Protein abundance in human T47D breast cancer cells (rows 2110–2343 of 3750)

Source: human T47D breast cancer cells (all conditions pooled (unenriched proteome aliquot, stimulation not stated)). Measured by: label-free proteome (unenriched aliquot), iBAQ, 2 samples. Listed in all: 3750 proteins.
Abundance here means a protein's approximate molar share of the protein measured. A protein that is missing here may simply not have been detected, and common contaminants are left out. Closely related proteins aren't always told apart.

Gene	Protein name	Share (ppm)	Found in
FBXO2	F-box only protein 2	24	1/2
LGALS8	Galectin-8	24	2/2
UBAC1	Ubiquitin-associated domain-containing protein 1	24	2/2
BID	BH3-interacting domain death agonist	24	1/2
CD46	Membrane cofactor protein	23	2/2
P4HA2	Prolyl 4-hydroxylase subunit alpha-2	23	2/2
NUFIP2	FMR1-interacting protein NUFIP2	23	2/2
ACSF2	Medium-chain acyl-CoA ligase ACSF2, mitochondrial	23	2/2
PPP2R5C	Serine/threonine-protein phosphatase 2A 56 kDa regulatory subunit gamma isoform	23	2/2
GEMIN5	Gem-associated protein 5	23	2/2
DPF2	Zinc finger protein ubi-d4	23	2/2
PPP6R3	Serine/threonine-protein phosphatase 6 regulatory subunit 3	23	2/2
EIF1AD	Probable RNA-binding protein EIF1AD	23	1/2
SORL1	Sortilin-related receptor	23	2/2
XRN2	5'-3' exoribonuclease 2	23	2/2
HPF1	Histone PARylation factor 1	23	2/2
PLAA	Phospholipase A-2-activating protein	23	2/2
CNPY2	Protein canopy homolog 2	23	1/2
NCK1	SH2/SH3 adapter protein NCK1	23	2/2
URM1	Ubiquitin-related modifier 1	23	1/2
LPP	Lipoma-preferred partner	23	2/2
IMPA1	Inositol monophosphatase 1	23	2/2
CLPTM1L	Lipid scramblase CLPTM1L	23	2/2
VPS25	Vacuolar protein-sorting-associated protein 25	23	2/2
LSS	Lanosterol synthase	23	2/2
TNKS1BP1	182 kDa tankyrase-1-binding protein	23	2/2
SART3	Spliceosome associated factor 3, U4/U6 recycling protein	22	2/2
FKBP15	FK506-binding protein 15	22	2/2
EPS8L1	Epidermal growth factor receptor kinase substrate 8-like protein 1	22	2/2
CDC26	Anaphase-promoting complex subunit CDC26	22	2/2
TDRKH	Tudor and KH domain-containing protein	22	2/2
TRMT5	tRNA (guanine(37)-N(1))-methyltransferase	22	2/2
GLS	Glutaminase kidney isoform, mitochondrial	22	2/2
ALAD	Delta-aminolevulinic acid dehydratase	22	1/2
COQ9	Ubiquinone biosynthesis protein COQ9, mitochondrial	22	2/2
LRPAP1	Alpha-2-macroglobulin receptor-associated protein	22	2/2
GUK1	Guanylate kinase	22	2/2
PFKFB2	6-phosphofructo-2-kinase/fructose-2,6-bisphosphatase 2	22	2/2
UBE2Q1	Ubiquitin-conjugating enzyme E2 Q1	22	2/2
DSG2	Desmoglein-2	22	2/2
FAM3C	Protein FAM3C	22	2/2
SLC2A1	Solute carrier family 2, facilitated glucose transporter member 1	22	2/2
IFT80/TRIM59	Intraflagellar transport protein 80 homolog	22	2/2
KDM1A	Lysine-specific histone demethylase 1A	22	2/2
YTHDF2	YTH domain-containing family protein 2	22	2/2
PRPF8	Pre-mRNA-processing-splicing factor 8	22	2/2
GSK3B	Glycogen synthase kinase-3 beta	22	2/2
EI24	Etoposide-induced protein 2.4 homolog	22	2/2
HSP90AB4P	Putative heat shock protein HSP 90-beta 4	22	2/2
CGN	Cingulin	22	2/2
NOSIP	Nitric oxide synthase-interacting protein	22	2/2
UCK2	Uridine-cytidine kinase 2	22	2/2
PTPRF	Receptor-type tyrosine-protein phosphatase F	22	2/2
NT5C2	Cytosolic purine 5'-nucleotidase	21	2/2
CDS1	Phosphatidate cytidylyltransferase 1	21	2/2
PPL	Periplakin	21	2/2
PPP1R10	Serine/threonine-protein phosphatase 1 regulatory subunit 10	21	2/2
GBA1	Lysosomal acid glucosylceramidase	21	2/2
CC2D1A	Coiled-coil and C2 domain-containing protein 1A	21	2/2
MTREX	Exosome RNA helicase MTR4	21	2/2
GATAD2B	Transcriptional repressor p66-beta	21	2/2
SMN1	Survival motor neuron protein	21	1/2
GALNT3	Polypeptide N-acetylgalactosaminyltransferase 3	21	2/2
LPCAT2	Lysophosphatidylcholine acyltransferase 2	21	2/2
CWF19L2	CWF19-like protein 2	21	2/2
GOLIM4	Golgi integral membrane protein 4	21	2/2
SSH3	Protein phosphatase Slingshot homolog 3	21	2/2
ILK	Scaffold protein ILK	21	2/2
CTBP2	C-terminal-binding protein 2	21	2/2
MSH6	DNA mismatch repair protein Msh6	21	2/2
RAB20	Ras-related protein Rab-20	21	2/2
XRCC4	DNA repair protein XRCC4	21	2/2
CRK	Adapter molecule crk	21	2/2
GNAS	Guanine nucleotide-binding protein G(s) subunit alpha isoforms short	21	1/2
HSPBP1	Hsp70-binding protein 1	21	1/2
NHLRC2	NHL repeat-containing protein 2	21	2/2
SRRM1	Serine/arginine repetitive matrix protein 1	21	2/2
FUCA1	Tissue alpha-L-fucosidase	21	2/2
ATP5MF	ATP synthase F(0) complex subunit f, mitochondrial	21	2/2
ELAPOR1	Endosome/lysosome-associated apoptosis and autophagy regulator 1	21	2/2
CNOT1	CCR4-NOT transcription complex subunit 1	21	2/2
LIN28A	Protein lin-28 homolog A	21	2/2
COG3	Conserved oligomeric Golgi complex subunit 3	21	2/2
GABARAPL2	Gamma-aminobutyric acid receptor-associated protein-like 2	21	2/2
NDUFS8	NADH dehydrogenase [ubiquinone] iron-sulfur protein 8, mitochondrial	21	2/2
RPAP3	RNA polymerase II-associated protein 3	21	2/2
CERS5	Ceramide synthase 5	21	2/2
HOOK1	Protein Hook homolog 1	20	2/2
NCBP1	Nuclear cap-binding protein subunit 1	20	2/2
EXOSC5	Exosome complex component RRP46	20	2/2
HTATSF1	17S U2 SnRNP complex component HTATSF1	20	2/2
UBE2H	Ubiquitin-conjugating enzyme E2 H	20	1/2
HERC4	Probable E3 ubiquitin-protein ligase HERC4	20	2/2
LSM1	U6 snRNA-associated Sm-like protein LSm1	20	1/2
VPS16	Vacuolar protein sorting-associated protein 16 homolog	20	2/2
MAGT1	Dolichyl-diphosphooligosaccharide--protein glycosyltransferase subunit MAGT1	20	2/2
BNIP1	Vesicle transport protein SEC20	20	2/2
ELAC2	Zinc phosphodiesterase ELAC protein 2	20	2/2
CTSH	Pro-cathepsin H	20	2/2
ARHGAP17	Rho GTPase-activating protein 17	20	2/2
ACADS	Short-chain specific acyl-CoA dehydrogenase, mitochondrial	20	2/2
NCAPD2	Condensin complex subunit 1	20	2/2
TFAM	Transcription factor A, mitochondrial	20	2/2
EFL1	Elongation factor-like GTPase 1	20	2/2
ACSS2	Acetyl-coenzyme A synthetase, cytoplasmic	20	2/2
MED27	Mediator of RNA polymerase II transcription subunit 27	20	2/2
SEC24A	Protein transport protein Sec24A	20	2/2
LARP1	La-related protein 1	20	2/2
PRKAA1	5'-AMP-activated protein kinase catalytic subunit alpha-1	20	2/2
UBE2O	(E3-independent) E2 ubiquitin-conjugating enzyme	20	2/2
PPP2R5A	Serine/threonine-protein phosphatase 2A 56 kDa regulatory subunit alpha isoform	20	2/2
MGME1	Mitochondrial genome maintenance exonuclease 1	20	2/2
PIP4K2B	Phosphatidylinositol 5-phosphate 4-kinase type-2 beta	20	1/2
TMEM33	Transmembrane protein 33	20	1/2
CDC123	Translation initiation factor eIF2 assembly protein	20	2/2
GRSF1	G-rich sequence factor 1	20	2/2
ARHGDIB	Rho GDP-dissociation inhibitor 2	20	2/2
PXN	Paxillin	20	2/2
OTUD6B	Deubiquitinase OTUD6B	20	2/2
RAB11FIP1	Rab11 family-interacting protein 1	19	2/2
DCUN1D5	DCN1-like protein 5	19	2/2
DMAC2	Distal membrane-arm assembly complex protein 2	19	2/2
SEC24B	Protein transport protein Sec24B	19	2/2
INF2	Inverted formin-2	19	2/2
CDC5L	Cell division cycle 5-like protein	19	2/2
RNASET2	Ribonuclease T2	19	1/2
PAF1	RNA polymerase II-associated factor 1 homolog	19	2/2
PISD	Phosphatidylserine decarboxylase proenzyme, mitochondrial	19	2/2
OAS3	2'-5'-oligoadenylate synthase 3	19	2/2
RBM25	RNA-binding protein 25	19	2/2
EBP	3-beta-hydroxysteroid-Delta(8),Delta(7)-isomerase	19	1/2
CAB39	Calcium-binding protein 39	19	2/2
ARPC1A	Actin-related protein 2/3 complex subunit 1A	19	2/2
NMRAL1	NmrA-like family domain-containing protein 1	19	2/2
PITPNA	Phosphatidylinositol transfer protein alpha isoform	19	2/2
ZSWIM8	Zinc finger SWIM domain-containing protein 8	19	2/2
EHHADH	Peroxisomal bifunctional enzyme	19	2/2
EXOC3	Exocyst complex component 3	19	2/2
CDC27	Cell division cycle protein 27 homolog	19	2/2
AVL9	Late secretory pathway protein AVL9 homolog	19	2/2
DPY30	Protein dpy-30 homolog	19	1/2
ZNG1A/ZNG1B	Zinc-regulated GTPase metalloprotein activator 1A	19	2/2
GOLGA1	Golgin subfamily A member 1	19	2/2
BRIX1	Ribosome biogenesis protein BRX1 homolog	19	2/2
SLC30A1	Proton-coupled zinc antiporter SLC30A1	19	2/2
ATP6V0A1	V-type proton ATPase 116 kDa subunit a 1	19	2/2
SMARCA5	SWI/SNF-related matrix-associated actin-dependent regulator of chromatin subfamily A member 5	19	2/2
SCARB1	Scavenger receptor class B member 1	19	2/2
ITGAV	Integrin alpha-V	19	2/2
TAB1	TGF-beta-activated kinase 1 and MAP3K7-binding protein 1	19	1/2
CUTA	Protein CutA	19	2/2
FAM177A1	Protein FAM177A1	19	2/2
ABCB10	ATP-binding cassette sub-family B member 10, mitochondrial	19	2/2
NUDCD3	NudC domain-containing protein 3	19	2/2
CES1	Liver carboxylesterase 1	19	2/2
ARMC6	Armadillo repeat-containing protein 6	19	2/2
SMYD3	Histone-lysine N-methyltransferase SMYD3	19	2/2
RNMT	mRNA cap guanine-N(7) methyltransferase	19	2/2
PAPOLA	Poly(A) polymerase alpha	19	2/2
EDC3	Enhancer of mRNA-decapping protein 3	19	2/2
HLTF	Helicase-like transcription factor	19	2/2
TRUB1	Pseudouridylate synthase TRUB1	19	2/2
L2HGDH	L-2-hydroxyglutarate dehydrogenase, mitochondrial	19	2/2
PPP4R2	Serine/threonine-protein phosphatase 4 regulatory subunit 2	18	2/2
SLC44A1	Choline transporter-like protein 1	18	2/2
ABCF3	ATP-binding cassette sub-family F member 3	18	2/2
HCFC1	Host cell factor 1	18	2/2
WDR70	WD repeat-containing protein 70	18	2/2
CLIP1	CAP-Gly domain-containing linker protein 1	18	2/2
PDLIM5	PDZ and LIM domain protein 5	18	2/2
NUDT4	Diphosphoinositol polyphosphate phosphohydrolase 2	18	2/2
RAB24	Ras-related protein Rab-24	18	2/2
FBXO22	F-box only protein 22	18	2/2
NSUN5	28S rRNA (cytosine-C(5))-methyltransferase	18	2/2
GMDS	GDP-mannose 4,6 dehydratase	18	2/2
TAMM41	Phosphatidate cytidylyltransferase, mitochondrial	18	2/2
LRBA	Lipopolysaccharide-responsive and beige-like anchor protein	18	2/2
CLUH	Clustered mitochondria protein homolog	18	2/2
AAMP	Angio-associated migratory cell protein	18	2/2
ARPP19	cAMP-regulated phosphoprotein 19	18	2/2
HSF1	Heat shock factor protein 1	18	2/2
MOGS	Mannosyl-oligosaccharide glucosidase	18	2/2
PRPSAP1	Phosphoribosyl pyrophosphate synthase-associated protein 1	18	2/2
CNKSR1	Connector enhancer of kinase suppressor of ras 1	18	2/2
TERF2	Telomeric repeat-binding factor 2	18	2/2
KIF11	Kinesin-like protein KIF11	18	2/2
IGF2BP3	Insulin-like growth factor 2 mRNA-binding protein 3	18	2/2
NUP43	Nucleoporin Nup43	18	2/2
ALG11	GDP-Man:Man(3)GlcNAc(2)-PP-Dol alpha-1,2-mannosyltransferase	18	2/2
TWF2	Twinfilin-2	18	2/2
CNPY3	Protein canopy homolog 3	18	2/2
ARFGEF2	Brefeldin A-inhibited guanine nucleotide-exchange protein 2	18	2/2
DKC1	H/ACA ribonucleoprotein complex subunit DKC1	18	2/2
NOLC1	Nucleolar and coiled-body phosphoprotein 1	18	2/2
HMCES	Abasic site processing protein HMCES	18	2/2
CKS1B	Cyclin-dependent kinases regulatory subunit 1	18	2/2
TOP1	DNA topoisomerase 1	18	2/2
CYFIP1	Cytoplasmic FMR1-interacting protein 1	18	2/2
TMEM214	Transmembrane protein 214	18	2/2
PTGFRN	Prostaglandin F2 receptor negative regulator	18	2/2
YBX1	Y-box-binding protein 1	18	2/2
WDR4	tRNA (guanine-N(7)-)-methyltransferase non-catalytic subunit WDR4	17	1/2
RBM26	RNA-binding protein 26	17	2/2
POLR2H	DNA-directed RNA polymerases I, II, and III subunit RPABC3	17	2/2
ATP6AP1	V-type proton ATPase subunit S1	17	2/2
KRAS	GTPase KRas	17	2/2
CTSC	Dipeptidyl peptidase 1	17	2/2
CCZ1/CCZ1B	Vacuolar fusion protein CCZ1 homolog	17	2/2
TGM2	Protein-glutamine gamma-glutamyltransferase 2	17	2/2
PRKCD	Protein kinase C delta type	17	2/2
VMA22	Vacuolar ATPase assembly protein VMA22	17	1/2
MRPS2	Small ribosomal subunit protein uS2m	17	2/2
CALCOCO2	Calcium-binding and coiled-coil domain-containing protein 2	17	2/2
DHX29	ATP-dependent RNA helicase DHX29	17	2/2
MAN1B1	Endoplasmic reticulum mannosyl-oligosaccharide 1,2-alpha-mannosidase	17	1/2
MRPS30	Large ribosomal subunit protein mL65	17	2/2
PELO	Protein pelota homolog	17	2/2
SIN3A	Paired amphipathic helix protein Sin3a	17	2/2
IFITM3	Interferon-induced transmembrane protein 3	17	1/2
RHOT1	Mitochondrial Rho GTPase 1	17	2/2
LSM3	U6 snRNA-associated Sm-like protein LSm3	17	1/2
SNX9	Sorting nexin-9	17	1/2
FIP1L1	Pre-mRNA 3'-end-processing factor FIP1	17	2/2
EPN1	Epsin-1	17	2/2
NSDHL	Sterol-4-alpha-carboxylate 3-dehydrogenase, decarboxylating	17	2/2
BCAT2	Branched-chain-amino-acid aminotransferase, mitochondrial	17	2/2
TXNL4A	Thioredoxin-like protein 4A	17	2/2
TICAM2/TMED7	TIR domain-containing adapter molecule 2	17	2/2
SLC4A7	Sodium bicarbonate cotransporter 3	17	2/2
SPAG9	C-Jun-amino-terminal kinase-interacting protein 4	17	2/2
NUP155	Nuclear pore complex protein Nup155	17	2/2
DDB2	DNA damage-binding protein 2	17	2/2
EDEM3	ER degradation-enhancing alpha-mannosidase-like protein 3	17	2/2
FNBP1L	Formin-binding protein 1-like	17	2/2